Protein content of mouse C2C12 myotubes grown in normoglycemic medium (1 to 290 of 3775)

C2C12 is a mouse myoblast line that fuses into multinucleated myotubes when serum is reduced, and it is widely used as a cell model of skeletal muscle. These myotubes were kept in normal-glucose medium throughout and served as the untreated reference in a study of nicotinamide mononucleotide (NMN), a precursor of NAD+ that has been proposed as a treatment for type 2 diabetes.

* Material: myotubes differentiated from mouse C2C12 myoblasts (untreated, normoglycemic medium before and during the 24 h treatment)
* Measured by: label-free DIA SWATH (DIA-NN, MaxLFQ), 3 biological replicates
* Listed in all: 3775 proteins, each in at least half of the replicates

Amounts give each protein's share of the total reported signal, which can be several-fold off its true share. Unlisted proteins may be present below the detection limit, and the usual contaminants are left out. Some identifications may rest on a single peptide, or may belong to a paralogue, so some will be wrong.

gene,accession,name,share (%)
Gapdh,P16858,Glyceraldehyde-3-phosphate dehydrogenase,1.7
Eno1,P17182,Alpha-enolase,1.4
Hsp90ab1,P11499,Heat shock protein HSP 90-beta,0.76
Ldha,P06151,L-lactate dehydrogenase A chain,0.62
S100a6,P14069,Protein S100-A6,0.61
Vim,P20152,Vimentin,0.56
Pkm,P52480,Pyruvate kinase PKM,0.55
Lgals1,P16045,Galectin-1,0.55
Calr,P14211,Calreticulin,0.53
Des,P31001,Desmin,0.51
Myh9,Q8VDD5,Myosin-9,0.5
Ppia,P17742,Peptidyl-prolyl cis-trans isomerase A,0.49
Atp2a1,Q8R429,Sarcoplasmic/endoplasmic reticulum calcium ATPase 1,0.48
Pfn1,P62962,Profilin-1,0.46
Eef1a1,P10126,Elongation factor 1-alpha 1,0.45
Tpi1,P17751,Triosephosphate isomerase,0.43
Ywhaz,P63101,14-3-3 protein zeta/delta,0.41
H4c1,P62806,Histone H4,0.41
P4hb,P09103,Protein disulfide-isomerase,0.4
Prdx2,Q61171,Peroxiredoxin-2,0.39
Prdx1,P35700,Peroxiredoxin-1,0.39
Cfl1,P18760,Cofilin-1,0.38
Mdh2,P08249,"Malate dehydrogenase, mitochondrial",0.36
Anxa2,P07356,Annexin A2,0.36
Lmna,P48678,Prelamin-A/C,0.36
Atp5f1b,P56480,"ATP synthase F(1) complex catalytic subunit beta, mitochondrial",0.35
Atp5f1a,Q03265,"ATP synthase F(1) complex subunit alpha, mitochondrial",0.34
Tubb5,P99024,Tubulin beta-5 chain,0.33
Hspa8,P63017,Heat shock cognate 71 kDa protein,0.33
Hsp90b1,P08113,Endoplasmin,0.31
Trap1,Q9CQN1,"Heat shock protein 75 kDa, mitochondrial",0.31
Arhgdia,Q99PT1,Rho GDP-dissociation inhibitor 1,0.31
Tagln2,Q9WVA4,Transgelin-2,0.31
Prdx5,P99029,"Peroxiredoxin-5, mitochondrial",0.3
Mif,P34884,Macrophage migration inhibitory factor,0.3
Pgam1,Q9DBJ1,Phosphoglycerate mutase 1,0.28
Txn,P10639,Thioredoxin,0.28
Eef2,P58252,Elongation factor 2,0.28
Serpinh1,P19324,Serpin H1,0.27
Hspe1,Q64433,"10 kDa heat shock protein, mitochondrial",0.27
Aldoa,P05064,Fructose-bisphosphate aldolase A,0.27
Rplp2,P99027,Large ribosomal subunit protein P2,0.27
Flna,Q8BTM8,Filamin-A,0.26
Slc25a5,P51881,ADP/ATP translocase 2,0.25
Pgk1,P09411,Phosphoglycerate kinase 1,0.25
Anxa6,P14824,Annexin A6,0.25
Cnn3,Q9DAW9,Calponin-3,0.24
S100a4,P07091,Protein S100-A4,0.24
Sfn,O70456,14-3-3 protein sigma,0.24
Hspb1,P14602,Heat shock protein beta-1,0.24
Anxa5,P48036,Annexin A5,0.23
Ran,P62827,GTP-binding nuclear protein Ran,0.23
Pdia6,Q922R8,Protein disulfide-isomerase A6,0.23
Myl6,Q60605,Myosin light polypeptide 6,0.23
Tpm1,P58771,Tropomyosin alpha-1 chain,0.23
Eno3,P21550,Beta-enolase,0.22
Myl12b,Q3THE2,Myosin regulatory light chain 12B,0.22
Anxa3,O35639,Annexin A3,0.22
Hspa5,P20029,Endoplasmic reticulum chaperone BiP,0.22
Slc25a3,Q8VEM8,Solute carrier family 25 member 3,0.22
Pdia3,P27773,Protein disulfide-isomerase A3,0.22
Anxa1,P10107,Annexin A1,0.21
Cyb5r3,Q9DCN2,NADH-cytochrome b5 reductase 3,0.21
Hnrnpk,P61979,Heterogeneous nuclear ribonucleoprotein K,0.21
Hnrnpa2b1,O88569,Heterogeneous nuclear ribonucleoproteins A2/B1,0.2
Tpm4,Q6IRU2,Tropomyosin alpha-4 chain,0.2
Slc25a4,P48962,ADP/ATP translocase 1,0.2
Plcb3,P51432,"1-phosphatidylinositol 4,5-bisphosphate phosphodiesterase beta-3",0.19
Rps21,Q9CQR2,Small ribosomal subunit protein eS21,0.19
S100a10,P08207,Protein S100-A10,0.19
Pebp1,P70296,Phosphatidylethanolamine-binding protein 1,0.19
Snw1,Q9CSN1,SNW domain-containing protein 1,0.19
Tpm2,P58774,Tropomyosin beta chain,0.19
Rplp1,P47955,Large ribosomal subunit protein P1,0.18
Esd,Q9R0P3,S-formylglutathione hydrolase,0.18
Rps3,P62908,Small ribosomal subunit protein uS3,0.18
Rpl27a,P14115,Large ribosomal subunit protein uL15,0.18
Msn,P26041,Moesin,0.18
Tagln,P37804,Transgelin,0.18
Myh11,O08638,Myosin-11,0.18
Txndc5,Q91W90,Thioredoxin domain-containing protein 5,0.18
Rab15,Q8K386,Ras-related protein Rab-15,0.17
Copb2,O55029,Coatomer subunit beta',0.17
Rpl4,Q9D8E6,Large ribosomal subunit protein uL4,0.17
Rack1,P68040,Small ribosomal subunit protein RACK1,0.17
Gsn,P13020,Gelsolin,0.17
Clic1,Q9Z1Q5,Chloride intracellular channel protein 1,0.17
Dctn2,Q99KJ8,Dynactin subunit 2,0.17
Rpsa,P14206,Small ribosomal subunit protein uS2,0.17
Hspa9,P38647,"Stress-70 protein, mitochondrial",0.17
Wdr1,O88342,WD repeat-containing protein 1,0.17
Rps7,P62082,Small ribosomal subunit protein eS7,0.16
Ncl,P09405,Nucleolin,0.16
Hsp90aa1,P07901,Heat shock protein HSP 90-alpha,0.16
Prdx6,O08709,Peroxiredoxin-6,0.16
S100a11,P50543,Protein S100-A11,0.16
Actl6a,Q9Z2N8,Actin-like protein 6A,0.16
Tubb6,Q922F4,Tubulin beta-6 chain,0.16
Rps25,P62852,Small ribosomal subunit protein eS25,0.16
Ywhae,P62259,14-3-3 protein epsilon,0.16
Rps15a,P62245,Small ribosomal subunit protein uS8,0.16
Rpl12,P35979,Large ribosomal subunit protein uL11,0.16
Akr1b1,P45376,Aldo-keto reductase family 1 member B1,0.16
Vcl,Q64727,Vinculin,0.15
Rps12,P63323,Small ribosomal subunit protein eS12,0.15
Flnc,Q8VHX6,Filamin-C,0.15
Ctsd,P18242,Cathepsin D,0.15
Isg15,Q64339,Ubiquitin-like protein ISG15,0.15
Set,Q9EQU5,Protein SET,0.15
Ppib,P24369,Peptidyl-prolyl cis-trans isomerase B,0.15
Cltc,Q68FD5,Clathrin heavy chain 1,0.15
Hspd1,P63038,"60 kDa heat shock protein, mitochondrial",0.15
Rps26,P62855,Small ribosomal subunit protein eS26,0.15
Rps28,P62858,Small ribosomal subunit protein eS28,0.15
Tpt1,P63028,Translationally-controlled tumor protein,0.15
Calu,O35887,Calumenin,0.15
Rpl30,P62889,Large ribosomal subunit protein eL30,0.14
Fscn1,Q61553,Fascin,0.14
Ube2n,P61089,Ubiquitin-conjugating enzyme E2 N,0.14
Ttn,A2ASS6,Titin,0.14
Rps8,P62242,Small ribosomal subunit protein eS8,0.14
Ubxn7,Q6P5G6,UBX domain-containing protein 7,0.14
Eif4a1,P60843,Eukaryotic initiation factor 4A-I,0.13
Myof,Q69ZN7,Myoferlin,0.13
Rps3a,P97351,Small ribosomal subunit protein eS1,0.13
Hnrnpu,Q8VEK3,Heterogeneous nuclear ribonucleoprotein U,0.13
Hnrnpab,Q99020,Heterogeneous nuclear ribonucleoprotein A/B,0.13
Vdac1,Q60932,Non-selective voltage-gated ion channel VDAC1,0.13
Tmsb4x,P20065,Thymosin beta-4,0.13
Plec,Q9QXS1,Plectin,0.13
Glo1,Q9CPU0,Lactoylglutathione lyase,0.13
Eef1b,O70251,Elongation factor 1-beta,0.13
St13,Q99L47,Hsc70-interacting protein,0.13
Tpm3,P21107,Tropomyosin alpha-3 chain,0.13
Gpi,P06745,Glucose-6-phosphate isomerase,0.13
Ptges3,Q9R0Q7,Prostaglandin E synthase 3,0.13
Ywhag,P61982,14-3-3 protein gamma,0.13
Mdh1,P14152,"Malate dehydrogenase, cytoplasmic",0.13
Cs,Q9CZU6,"Citrate synthase, mitochondrial",0.13
Ptms,Q9D0J8,Parathymosin,0.13
Flnb,Q80X90,Filamin-B,0.13
Rps9,Q6ZWN5,Small ribosomal subunit protein uS4,0.12
Ak1,Q9R0Y5,Adenylate kinase isoenzyme 1,0.12
Serpinb6,Q60854,Serpin B6,0.12
Nexn,Q7TPW1,Nexilin,0.12
Vcp,Q01853,Transitional endoplasmic reticulum ATPase,0.12
Rpl22,P67984,Large ribosomal subunit protein eL22,0.12
Ctsb,P10605,Cathepsin B,0.12
Aldh2,P47738,"Aldehyde dehydrogenase, mitochondrial",0.12
Actn1,Q7TPR4,Alpha-actinin-1,0.12
Ube2l3,P68037,Ubiquitin-conjugating enzyme E2 L3,0.12
Eif4a3,Q91VC3,Eukaryotic initiation factor 4A-III,0.12
Rps10,P63325,Small ribosomal subunit protein eS10,0.12
Nudc,O35685,Nuclear migration protein nudC,0.12
Hnrnpa1,P49312,Heterogeneous nuclear ribonucleoprotein A1,0.12
Cct3,P80318,T-complex protein 1 subunit gamma,0.12
Atp5po,Q9DB20,"ATP synthase peripheral stalk subunit OSCP, mitochondrial",0.11
Rps2,P25444,Small ribosomal subunit protein uS5,0.11
Rpl10a,P53026,Large ribosomal subunit protein uL1,0.11
Rplp0,P14869,Large ribosomal subunit protein uL10,0.11
Dnajb5,O89114,DnaJ homolog subfamily B member 5,0.11
Got2,P05202,"Aspartate aminotransferase, mitochondrial",0.11
Tapbp,Q9R233,Tapasin,0.11
Cstb,Q62426,Cystatin-B,0.11
Eef1d,P57776,Elongation factor 1-delta,0.11
Vdac2,Q60930,Non-selective voltage-gated ion channel VDAC2,0.11
Rps18,P62270,Small ribosomal subunit protein uS13,0.11
Tln1,P26039,Talin-1,0.11
Hnrnpd,Q60668,Heterogeneous nuclear ribonucleoprotein D0,0.11
Col12a1,Q60847,Collagen alpha-1(XII) chain,0.11
Rps4x,P62702,Small ribosomal subunit protein eS4,0.11
Gstm1,P10649,Glutathione S-transferase Mu 1,0.11
Bin1,O08539,Myc box-dependent-interacting protein 1,0.11
Rpl23,P62830,Large ribosomal subunit protein uL14,0.11
Srsf3,P84104,Serine/arginine-rich splicing factor 3,0.11
Nes,Q6P5H2,Nestin,0.11
Srsf2,Q62093,Serine/arginine-rich splicing factor 2,0.1
Rpl11,Q9CXW4,Large ribosomal subunit protein uL5,0.1
Cfl2,P45591,Cofilin-2,0.1
Sptlc1,O35704,Serine palmitoyltransferase 1,0.1
Fau,P62862,Ubiquitin-like FUBI-ribosomal protein eS30 fusion protein,0.1
Nme2,Q01768,Nucleoside diphosphate kinase B,0.1
P4ha1,Q60715,Prolyl 4-hydroxylase subunit alpha-1,0.1
Crip1,P63254,Cysteine-rich protein 1,0.099
Rab10,P61027,Ras-related protein Rab-10,0.099
Anxa4,P97429,Annexin A4,0.099
Atp5mf,P56135,"ATP synthase F(0) complex subunit f, mitochondrial",0.098
Atp5f1c,Q91VR2,"ATP synthase F(1) complex subunit gamma, mitochondrial",0.097
Rps20,P60867,Small ribosomal subunit protein uS10,0.097
Hint1,P70349,Adenosine 5'-monophosphoramidase HINT1,0.096
Abracl,Q4KML4,Costars family protein ABRACL,0.096
Atp5f1d,Q9D3D9,"ATP synthase F(1) complex subunit delta, mitochondrial",0.096
Eif5a,P63242,Eukaryotic translation initiation factor 5A-1,0.095
Lgals3,P16110,Galectin-3,0.095
Stip1,Q60864,Stress-induced-phosphoprotein 1,0.094
Rpl15,Q9CZM2,Large ribosomal subunit protein eL15,0.094
Psmb2,Q9R1P3,Proteasome subunit beta type-2,0.094
Hnrnpa3,Q8BG05,Heterogeneous nuclear ribonucleoprotein A3,0.093
Cct8,P42932,T-complex protein 1 subunit theta,0.093
Pcbp1,P60335,Poly(rC)-binding protein 1,0.092
Rps16,P14131,Small ribosomal subunit protein uS9,0.092
Aco2,Q99KI0,"Aconitate hydratase, mitochondrial",0.092
Canx,P35564,Calnexin,0.089
Arpc4,P59999,Actin-related protein 2/3 complex subunit 4,0.089
Vat1,Q62465,Synaptic vesicle membrane protein VAT-1 homolog,0.089
Pcbp2,Q61990,Poly(rC)-binding protein 2,0.089
Park7,Q99LX0,Parkinson disease protein 7 homolog,0.089
Cct4,P80315,T-complex protein 1 subunit delta,0.088
Rtn4,Q99P72,Reticulon-4,0.088
Atp5pb,Q9CQQ7,"ATP synthase peripheral stalk subunit b, mitochondrial",0.088
Septin9,Q80UG5,Septin-9,0.087
Snx9,Q91VH2,Sorting nexin-9,0.087
Gdi2,Q61598,Rab GDP dissociation inhibitor beta,0.085
Septin2,P42208,Septin-2,0.085
Uba1,Q02053,Ubiquitin-like modifier-activating enzyme 1,0.085
Cct2,P80314,T-complex protein 1 subunit beta,0.084
Rpl5,P47962,Large ribosomal subunit protein uL18,0.084
Pafah1b2,Q61206,Platelet-activating factor acetylhydrolase IB subunit alpha2,0.084
Idh1,O88844,Isocitrate dehydrogenase [NADP] cytoplasmic,0.083
Ywhaq,P68254,14-3-3 protein theta,0.083
Rpl9,P51410,Large ribosomal subunit protein uL6,0.083
Lrrc59,Q922Q8,Leucine-rich repeat-containing protein 59,0.082
Has1,Q61647,Hyaluronan synthase 1,0.082
Rps13,P62301,Small ribosomal subunit protein uS15,0.082
Psme1,P97371,Proteasome activator complex subunit 1,0.082
Arl6ip5,Q8R5J9,PRA1 family protein 3,0.082
Zyx,Q62523,Zyxin,0.082
Rpl3,P27659,Large ribosomal subunit protein uL3,0.081
H1-4,P43274,Histone H1.4,0.081
Rps6,P62754,Small ribosomal subunit protein eS6,0.081
Rps11,P62281,Small ribosomal subunit protein uS17,0.08
Vapa,Q9WV55,Vesicle-associated membrane protein-associated protein A,0.08
Tubb4b,P68372,Tubulin beta-4B chain,0.08
Pabpc1,P29341,Polyadenylate-binding protein 1,0.079
Dlst,Q9D2G2,"Dihydrolipoyllysine-residue succinyltransferase component of 2-oxoglutarate dehydrogenase complex, mitochondrial",0.079
Psmc3,O88685,26S proteasome regulatory subunit 6A,0.079
Syne3,Q4FZC9,Nesprin-3,0.078
Cct6a,P80317,T-complex protein 1 subunit zeta,0.078
Arpc5,Q9CPW4,Actin-related protein 2/3 complex subunit 5,0.078
Mocs3,A2BDX3,Adenylyltransferase and sulfurtransferase MOCS3,0.077
Hnrnpc,Q9Z204,Heterogeneous nuclear ribonucleoproteins C1/C2,0.077
Dpysl3,Q62188,Dihydropyrimidinase-related protein 3,0.076
Cct5,P80316,T-complex protein 1 subunit epsilon,0.076
Hadhb,Q99JY0,"Trifunctional enzyme subunit beta, mitochondrial",0.076
Hnrnpm,Q9D0E1,Heterogeneous nuclear ribonucleoprotein M,0.075
Phgdh,Q61753,D-3-phosphoglycerate dehydrogenase,0.075
Crip2,Q9DCT8,Cysteine-rich protein 2,0.075
Ybx3,Q9JKB3,Y-box-binding protein 3,0.075
Col3a1,P08121,Collagen alpha-1(III) chain,0.075
Banf1,O54962,Barrier-to-autointegration factor,0.075
Srsf1,Q6PDM2,Serine/arginine-rich splicing factor 1,0.075
Kpnb1,P70168,Importin subunit beta-1,0.074
Actbl2,Q8BFZ3,Beta-actin-like protein 2,0.074
Ogdh,Q60597,2-oxoglutarate dehydrogenase complex component E1,0.074
Abca17,E9PX95,ATP-binding cassette sub-family A member 17,0.074
Rab7a,P51150,Ras-related protein Rab-7a,0.073
Ddx21,Q9JIK5,Nucleolar RNA helicase 2,0.073
Cap1,P40124,Adenylyl cyclase-associated protein 1,0.073
Lman1,Q9D0F3,Protein ERGIC-53,0.073
Farsb,Q9WUA2,Phenylalanine--tRNA ligase beta subunit,0.073
Tcp1,P11983,T-complex protein 1 subunit alpha,0.073
Tkt,P40142,Transketolase,0.073
Gsto1,O09131,Glutathione S-transferase omega-1,0.072
Rps14,P62264,Small ribosomal subunit protein uS11,0.072
Cand1,Q6ZQ38,Cullin-associated NEDD8-dissociated protein 1,0.072
Arpc2,Q9CVB6,Actin-related protein 2/3 complex subunit 2,0.072
Phb,Phb,,0.072
Dars1,Q922B2,"Aspartate--tRNA ligase, cytoplasmic",0.071
Pdha1,P35486,"Pyruvate dehydrogenase E1 component subunit alpha, somatic form, mitochondrial",0.071
Psap,Q61207,Prosaposin,0.071
Dclk1,Q9JLM8,Serine/threonine-protein kinase DCLK1,0.071
Ckb,Q04447,Creatine kinase B-type,0.071
Cnn2,Q08093,Calponin-2,0.07
Rhoc,Q62159,Rho-related GTP-binding protein RhoC,0.07
Atp5pd,Q9DCX2,"ATP synthase peripheral stalk subunit d, mitochondrial",0.07
Aprt,P08030,Adenine phosphoribosyltransferase,0.07
Atox1,O08997,Copper transport protein ATOX1,0.07
Ugdh,O70475,UDP-glucose 6-dehydrogenase,0.069
Rpl31,P62900,Large ribosomal subunit protein eL31,0.069
Rab1A,Rab1A,,0.069
Traf2,P39429,TNF receptor-associated factor 2,0.069
Dpysl2,O08553,Dihydropyrimidinase-related protein 2,0.069
H2-D1,H2-D1,,0.068
Eef1g,Q9D8N0,Elongation factor 1-gamma,0.068
Rps19,Q9CZX8,Small ribosomal subunit protein eS19,0.068
Eno2,P17183,Gamma-enolase,0.068
Psma7,Q9Z2U0,Proteasome subunit alpha type-7,0.068
Cttn,Q60598,Src substrate cortactin,0.068
Pa2g4,P50580,Proliferation-associated protein 2G4,0.068
Ywhab,Q9CQV8,14-3-3 protein beta/alpha,0.067

Glycolytic enzymes such as Gapdh, Eno1, Ldha and Pkm lead the list, alongside cytoskeletal and chaperone proteins. The muscle proteins desmin and the fast-twitch calcium pump Atp2a1 rank highly, which is consistent with differentiation, while vimentin and galectin-1 point to cells that are still partly myoblast-like.